# I1KB92 – Alpha-galactosidase, Glycine max

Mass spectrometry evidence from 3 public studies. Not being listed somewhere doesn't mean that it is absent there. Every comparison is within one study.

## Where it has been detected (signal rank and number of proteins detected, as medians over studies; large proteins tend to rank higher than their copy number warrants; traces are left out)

• alternative protein food; #700 of 4300 (1 study)
• seed; #880 of 3500 (1 study)
• leaf; #4700 of 7200 (1 study)